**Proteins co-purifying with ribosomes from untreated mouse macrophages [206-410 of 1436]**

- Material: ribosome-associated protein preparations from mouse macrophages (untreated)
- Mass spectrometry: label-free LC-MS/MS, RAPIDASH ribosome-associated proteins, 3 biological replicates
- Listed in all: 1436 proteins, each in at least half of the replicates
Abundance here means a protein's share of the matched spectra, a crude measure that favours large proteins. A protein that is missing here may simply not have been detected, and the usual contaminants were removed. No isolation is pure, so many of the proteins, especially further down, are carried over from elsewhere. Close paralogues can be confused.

rank	gene	description	abundance (%)	known_location
206	Ddx5	Probable ATP-dependent RNA helicase DDX5	0.13	nucleus and nucleolus
207	Psmb6	Proteasome subunit beta type-6	0.13	cytoplasm and nucleus
208	Rpl31	Large ribosomal subunit protein eL31	0.13	cytoplasm
209	Rnf213	E3 ubiquitin-protein ligase RNF213	0.13	cytoplasm and cytosol
210	Eif2s2	Eukaryotic translation initiation factor 2 subunit 2	0.13	cytoplasm and cytosol
211	Rps19	Small ribosomal subunit protein eS19	0.13	cytoplasm and nucleus
212	Rpl18	Large ribosomal subunit protein eL18	0.13	cytoplasm and cytosol
213	Phb1	Prohibitin 1	0.13	mitochondrion and nucleus
214	Ap2a1	AP-2 complex subunit alpha-1	0.13	cell membrane and membrane
215	Rpl23	Large ribosomal subunit protein uL14	0.13	cytoplasm
216	Rps27	Small ribosomal subunit protein eS27	0.12	cytoplasm and nucleus
217	Mrps22	Small ribosomal subunit protein mS22	0.12	mitochondrion
218	Lrpap1	Alpha-2-macroglobulin receptor-associated protein	0.12	rough endoplasmic reticulum lumen and endoplasmic reticulum
219	Eef1a1	Elongation factor 1-alpha 1	0.12	cytoplasm and nucleus
220	Psmd4	26S proteasome non-ATPase regulatory subunit 4	0.12	
221	Rps27l	Small ribosomal subunit protein eS27-like	0.12	
222	Lima1	LIM domain and actin-binding protein 1	0.12	cytoplasm and cell junction
223	Rpl34	Large ribosomal subunit protein eL34	0.12	cytoplasm and cytosol
224	Actr1a	Alpha-centractin	0.12	cytoplasm and cytoskeleton
225	Luc7l2	Putative RNA-binding protein Luc7-like 2	0.12	nucleus and nucleoplasm
226	Hsp90b1	Endoplasmin	0.12	endoplasmic reticulum and sarcoplasmic reticulum lumen
227	Mrpl15	Large ribosomal subunit protein uL15m	0.12	mitochondrion
228	Mrpl19	Large ribosomal subunit protein bL19m	0.12	mitochondrion
229	Stoml2	Stomatin-like protein 2, mitochondrial	0.12	cell membrane and mitochondrion
230	Plec	Plectin	0.12	cytoplasm and cytoskeleton
231	Mrps35	Small ribosomal subunit protein mS35	0.12	mitochondrion
232	Rpl21	Large ribosomal subunit protein eL21	0.12	cytoplasm and cytosol
233	Lgals3bp	Galectin-3-binding protein	0.12	secreted and extracellular space
234	Cct6a	T-complex protein 1 subunit zeta	0.11	cytoplasm
235	Anpep	Aminopeptidase N	0.11	cell membrane
236	Igf2r	Cation-independent mannose-6-phosphate receptor	0.11	Golgi and endosome membrane
237	Itgb2	Integrin beta-2	0.11	cell membrane and membrane raft
238	Rpn1	Dolichyl-diphosphooligosaccharide--protein glycosyltransferase subunit 1	0.11	endoplasmic reticulum
239	Mrpl9	Large ribosomal subunit protein bL9m	0.11	mitochondrion
240	Myl6	Myosin light polypeptide 6	0.11	
241	Flot2	Flotillin-2	0.11	cell membrane and membrane
242	Mrpl24	Large ribosomal subunit protein uL24m	0.11	mitochondrion
243	Rps20	Small ribosomal subunit protein uS10	0.11	cytoplasm
244	P4hb	Protein disulfide-isomerase	0.11	endoplasmic reticulum and melanosome
245	Rpl32	Large ribosomal subunit protein eL32	0.11	cytoplasm
246	Erlin2	Erlin-2	0.11	endoplasmic reticulum
247	Dync1li1	Cytoplasmic dynein 1 light intermediate chain 1	0.1	cytoplasm and chromosome
248	Atad3a	ATPase family AAA domain-containing protein 3A	0.1	mitochondrion
249	Hnrnpul1	Heterogeneous nuclear ribonucleoprotein U-like protein 1	0.1	nucleus
250	Dars1	Aspartate--tRNA ligase, cytoplasmic	0.1	cytoplasm
251	Eif3m	Eukaryotic translation initiation factor 3 subunit M	0.1	cytoplasm
252	Mpeg1	Macrophage-expressed gene 1 protein	0.1	cytoplasmic vesicle membrane and cytoplasmic vesicle
253	Mrpl28	Large ribosomal subunit protein bL28m	0.1	mitochondrion
254	Mrto4	mRNA turnover protein 4 homolog	0.1	nucleus and nucleolus
255	Rpl35a	Large ribosomal subunit protein eL33	0.099	cytoplasm
256	Mrps31	Small ribosomal subunit protein mS31	0.099	mitochondrion
257	Arcn1	Coatomer subunit delta	0.098	cytoplasm and Golgi
258	Rars1	Arginine--tRNA ligase, cytoplasmic	0.098	cytoplasm and cytosol
259	Mrpl46	Large ribosomal subunit protein mL46	0.098	mitochondrion
260	H1-1	Histone H1.1	0.097	nucleus and chromosome
261	Mrpl38	Large ribosomal subunit protein mL38	0.097	mitochondrion
262	Cap1	Adenylyl cyclase-associated protein 1	0.097	cell membrane
263	Mrpl11	Large ribosomal subunit protein uL11m	0.097	mitochondrion
264	Ddx21	Nucleolar RNA helicase 2	0.096	nucleus and nucleolus
265	Cct7	T-complex protein 1 subunit eta	0.096	cytoplasm
266	Slc25a4	ADP/ATP translocase 1	0.096	mitochondrion and membrane
267	Hsp90aa1	Heat shock protein HSP 90-alpha	0.095	nucleus and cytoplasm
268	Mrpl3	Large ribosomal subunit protein uL3m	0.095	mitochondrion
269	Ap2b1	AP-2 complex subunit beta	0.095	cell membrane and membrane
270	Psmd14	26S proteasome non-ATPase regulatory subunit 14	0.094	
271	Ndufa9	NADH dehydrogenase [ubiquinone] 1 alpha subcomplex subunit 9, mitochondrial	0.094	mitochondrion
272	Ywhae	14-3-3 protein epsilon	0.093	nucleus and cytoplasm
273	Pgam5	Serine/threonine-protein phosphatase PGAM5, mitochondrial	0.093	mitochondrion
274	Top1	DNA topoisomerase 1	0.093	nucleus and nucleolus
275	Lactb	Serine beta-lactamase-like protein LACTB, mitochondrial	0.093	mitochondrion
276	Mrpl2	Large ribosomal subunit protein uL2m	0.093	mitochondrion
277	Atp2a2	Sarcoplasmic/endoplasmic reticulum calcium ATPase 2	0.092	endoplasmic reticulum and sarcoplasmic reticulum membrane
278	Mrpl13	Large ribosomal subunit protein uL13m	0.092	mitochondrion
279	Rplp2	Large ribosomal subunit protein P2	0.092	
280	Abcf1	ATP-binding cassette sub-family F member 1	0.091	cytoplasm and nucleus
281	Ptcd3	Small ribosomal subunit protein mS39	0.091	mitochondrion
282	Cope	Coatomer subunit epsilon	0.091	cytoplasm and Golgi
283	Flot1	Flotillin-1	0.091	cell membrane and endosome
284	Dld	Dihydrolipoyl dehydrogenase, mitochondrial	0.09	mitochondrion and nucleus
285	Mrps27	Small ribosomal subunit protein mS27	0.09	cytoplasm and mitochondrion
286	Slc25a13	Electrogenic aspartate/glutamate antiporter SLC25A13, mitochondrial	0.09	mitochondrion
287	Actr1b	Beta-centractin	0.089	cytoplasm and cytoskeleton
288	Pura	Transcriptional activator protein Pur-alpha	0.089	nucleus
289	Hspa2	Heat shock-related 70 kDa protein 2	0.089	cytoplasm and cytoskeleton
290	Arpc2	Actin-related protein 2/3 complex subunit 2	0.088	cytoplasm and cytoskeleton
291	Ap2m1	AP-2 complex subunit mu	0.087	cell membrane and membrane
292	Ddx17	Probable ATP-dependent RNA helicase DDX17	0.087	nucleus and nucleolus
293	Atp6v0a1	V-type proton ATPase 116 kDa subunit a 1	0.086	cytoplasmic vesicle and clathrin-coated vesicle membrane
294	Myl12b	Myosin regulatory light chain 12B	0.086	
295	Parp1	Poly [ADP-ribose] polymerase 1	0.085	chromosome and nucleus
296	Mov10	Putative helicase MOV-10	0.084	cytoplasm and p-body
297	Mrpl22	Large ribosomal subunit protein uL22m	0.084	mitochondrion
298	Ubr5	E3 ubiquitin-protein ligase UBR5	0.084	nucleus and cytoplasm
299	Purb	Transcriptional regulator protein Pur-beta	0.084	nucleus
300	Itgam	Integrin alpha-M	0.084	cell membrane and membrane raft
301	Tmod3	Tropomodulin-3	0.083	cytoplasm and cytoskeleton
302	Glg1	Golgi apparatus protein 1	0.083	cell membrane and Golgi
303	Psmb5	Proteasome subunit beta type-5	0.083	cytoplasm and nucleus
304	Myo18a	Unconventional myosin-XVIIIa	0.083	Golgi and cytoplasm
305	Ap2a2	AP-2 complex subunit alpha-2	0.082	cell membrane and membrane
306	Mrpl10	Large ribosomal subunit protein uL10m	0.082	mitochondrion
307	Copb1	Coatomer subunit beta	0.082	cytoplasm and Golgi
308	Kars1	Lysine--tRNA ligase	0.081	cytoplasm and cytosol
309	Vdac1	Non-selective voltage-gated ion channel VDAC1	0.081	mitochondrion and cell membrane
310	Atp5pd	ATP synthase peripheral stalk subunit d, mitochondrial	0.081	mitochondrion
311	Copg1	Coatomer subunit gamma-1	0.081	cytoplasm and cytosol
312	Mrps23	Small ribosomal subunit protein mS23	0.08	mitochondrion
313	Clint1	Clathrin interactor 1	0.08	cytoplasm and perinuclear region
314	Znf622	Cytoplasmic 60S subunit biogenesis factor ZNF622	0.08	cytoplasm and nucleus
315	Vdac2	Non-selective voltage-gated ion channel VDAC2	0.079	mitochondrion and membrane
316	Pdhx	Pyruvate dehydrogenase protein X component, mitochondrial	0.079	mitochondrion
317	Ddx3x	ATP-dependent RNA helicase DDX3X	0.079	cell membrane and nucleus
318	Slc25a12	Electrogenic aspartate/glutamate antiporter SLC25A12, mitochondrial	0.079	mitochondrion
319	G3bp1	Ras GTPase-activating protein-binding protein 1	0.078	cytoplasm and cytosol
320	Stom	Stomatin	0.078	cell membrane and cytoplasm
321	Wdr26	WD repeat-containing protein 26	0.077	cytoplasm and nucleus
322	Arpc5	Actin-related protein 2/3 complex subunit 5	0.077	cytoplasm and cytoskeleton
323	Dbt	Lipoamide acyltransferase component of branched-chain alpha-keto acid dehydrogenase complex, mitochondrial	0.075	mitochondrion
324	Ywhaz	14-3-3 protein zeta/delta	0.075	cytoplasm and melanosome
325	Arpc3	Actin-related protein 2/3 complex subunit 3	0.075	cytoplasm and cytoskeleton
326	Dhx30	ATP-dependent RNA helicase DHX30	0.075	cytoplasm and mitochondrion
327	Wdr81	WD repeat-containing protein 81	0.074	early endosome membrane and late endosome membrane
328	Mrpl44	Large ribosomal subunit protein mL44	0.074	mitochondrion
329	Mrps34	Small ribosomal subunit protein mS34	0.074	mitochondrion
330	Strn	Striatin	0.074	cytoplasm and membrane
331	Dhx29	ATP-dependent RNA helicase DHX29	0.073	cytoplasm
332	Eftud2	116 kDa U5 small nuclear ribonucleoprotein component	0.073	nucleus
333	Impdh2	Inosine-5'-monophosphate dehydrogenase 2	0.073	cytoplasm and nucleus
334	Lcp1	Plastin-2	0.073	cytoplasm and cytoskeleton
335	Ywhah	14-3-3 protein eta	0.073	cytoplasm
336	Dock2	Dedicator of cytokinesis protein 2	0.073	endomembrane system and cytoplasm
337	Mars1	Methionine--tRNA ligase, cytoplasmic	0.073	cytoplasm and cytosol
338	Ptbp1	Polypyrimidine tract-binding protein 1	0.072	nucleus
339	Ccdc124	Coiled-coil domain-containing protein 124	0.072	cytoplasm and cytoskeleton
340	Hnrnpk	Heterogeneous nuclear ribonucleoprotein K	0.072	cytoplasm and nucleus
341	Dap3	Small ribosomal subunit protein mS29	0.071	mitochondrion
342	Hadha	Trifunctional enzyme subunit alpha, mitochondrial	0.071	mitochondrion
343	Ndufa12	NADH dehydrogenase [ubiquinone] 1 alpha subcomplex subunit 12	0.07	mitochondrion
344	Psmb10	Proteasome subunit beta type-10	0.07	cytoplasm and nucleus
345	Dctn4	Dynactin subunit 4	0.069	cytoplasm and cytoskeleton
346	Vars1	Valine--tRNA ligase	0.069	
347	Adrm1	Proteasomal ubiquitin receptor ADRM1	0.069	cytoplasm and nucleus
348	Mrpl58	Large ribosomal subunit protein mL62	0.068	mitochondrion
349	Napa	Alpha-soluble NSF attachment protein	0.068	cell membrane
350	Eef1g	Elongation factor 1-gamma	0.068	
351	Birc6	Dual E2 ubiquitin-conjugating enzyme/E3 ubiquitin-protein ligase BIRC6	0.067	Golgi and endosome
352	Flii	Protein flightless-1 homolog	0.067	nucleus and cytoplasm
353	Atp5po	ATP synthase peripheral stalk subunit OSCP, mitochondrial	0.067	mitochondrion
354	Ndufs3	NADH dehydrogenase [ubiquinone] iron-sulfur protein 3, mitochondrial	0.067	mitochondrion
355	Zzef1	Zinc finger ZZ-type and EF-hand domain-containing protein 1	0.067	
356	Atp5f1c	ATP synthase F(1) complex subunit gamma, mitochondrial	0.067	mitochondrion
357	Ddx3y	ATP-dependent RNA helicase DDX3Y	0.067	cytoplasm and nucleus
358	Mrpl16	Large ribosomal subunit protein uL16m	0.067	mitochondrion
359	Rpl38	Large ribosomal subunit protein eL38	0.066	cytoplasm
360	Gpnmb	Transmembrane glycoprotein NMB	0.066	cell membrane and melanosome membrane
361	Lrrfip1	Leucine-rich repeat flightless-interacting protein 1	0.066	nucleus and cytoplasm
362	Capzb	F-actin-capping protein subunit beta	0.066	cytoplasm and cytoskeleton
363	Eif6	Eukaryotic translation initiation factor 6	0.065	cytoplasm and nucleus
364	Tsr1	Pre-rRNA-processing protein TSR1 homolog	0.065	nucleus and nucleolus
365	Ehd4	EH domain-containing protein 4	0.065	early endosome membrane and recycling endosome membrane
366	Lyar	Cell growth-regulating nucleolar protein	0.065	nucleus and nucleolus
367	Iqgap2	Ras GTPase-activating-like protein IQGAP2	0.065	
368	Eif3f	Eukaryotic translation initiation factor 3 subunit F	0.065	cytoplasm
369	Pdcd4	Programmed cell death protein 4	0.064	nucleus and cytoplasm
370	Uqcrc1	Cytochrome b-c1 complex subunit 1, mitochondrial	0.064	mitochondrion
371	Mybbp1a	Myb-binding protein 1A	0.064	nucleus and nucleolus
372	Caprin1	Caprin-1	0.064	cytoplasm and cytoplasmic ribonucleoprotein granule
373	D1Pas1	Putative ATP-dependent RNA helicase Pl10	0.064	
374	Ywhag	14-3-3 protein gamma	0.064	cytoplasm and cytosol
375	Esyt1	Extended synaptotagmin-1	0.064	endoplasmic reticulum and cell membrane
376	Farsb	Phenylalanine--tRNA ligase beta subunit	0.063	cytoplasm
377	Hnrnpab	Heterogeneous nuclear ribonucleoprotein A/B	0.063	nucleus and cytoplasm
378	Ndufa10	NADH dehydrogenase [ubiquinone] 1 alpha subcomplex subunit 10, mitochondrial	0.063	mitochondrion
379	Igf2bp3	Insulin-like growth factor 2 mRNA-binding protein 3	0.063	nucleus and cytoplasm
380	Npm1	Nucleophosmin	0.063	nucleus and nucleolus
381	Cad	Multifunctional protein CAD	0.062	cytoplasm and nucleus
382	Psmd8	26S proteasome non-ATPase regulatory subunit 8	0.062	
383	Ago2	Protein argonaute-2	0.062	cytoplasm and p-body
384	Hnrnpf	Heterogeneous nuclear ribonucleoprotein F	0.062	nucleus and nucleoplasm
385	Ruvbl1	RuvB-like 1	0.062	nucleus and nucleoplasm
386	Glud1	Glutamate dehydrogenase 1, mitochondrial	0.061	mitochondrion and endoplasmic reticulum
387	U2af2	Splicing factor U2AF 65 kDa subunit	0.061	nucleus
388	Eif5a	Eukaryotic translation initiation factor 5A-1	0.061	cytoplasm and nucleus
389	Ndufs2	NADH dehydrogenase [ubiquinone] iron-sulfur protein 2, mitochondrial	0.06	mitochondrion
390	Atp6v0d1	V-type proton ATPase subunit d 1	0.06	membrane and lysosome
391	Rplp1	Large ribosomal subunit protein P1	0.06	
392	Prpf8	Pre-mRNA-processing-splicing factor 8	0.059	nucleus
393	Rpl22l1	Ribosomal protein eL22-like 1	0.059	
394	Qars1	Glutamine--tRNA ligase	0.059	cytoplasm and cytosol
395	Hectd3	E3 ubiquitin-protein ligase HECTD3	0.059	cytoplasm and perinuclear region
396	Aimp1	Aminoacyl tRNA synthase complex-interacting multifunctional protein 1	0.059	nucleus and cytoplasm
397	Anxa2	Annexin A2	0.059	secreted and extracellular space
398	Rps28	Small ribosomal subunit protein eS28	0.058	cytoplasm and cytosol
399	Hnrnpl	Heterogeneous nuclear ribonucleoprotein L	0.058	nucleus and nucleoplasm
400	Ruvbl2	RuvB-like 2	0.058	nucleus and nucleoplasm
401	Erlin1	Erlin-1	0.058	endoplasmic reticulum
402	Eif3k	Eukaryotic translation initiation factor 3 subunit K	0.058	nucleus and cytoplasm
403	Rbm39	RNA-binding protein 39	0.057	nucleus
404	Lmna	Prelamin-A/C	0.057	nucleus and nucleoplasm
405	H2bc7	Histone H2B type 1-F/J/L	0.057	nucleus and chromosome
406	Rpl36a	Large ribosomal subunit protein eL42	0.057	cytoplasm
407	Bmp2k	BMP-2-inducible protein kinase	0.057	nucleus
408	Atp6v1e1	V-type proton ATPase subunit E 1	0.056	apical cell membrane and cytoplasmic vesicle
409	Rpl35	Large ribosomal subunit protein uL29	0.056	cytoplasm
410	Ctsd	Cathepsin D	0.056	lysosome and melanosome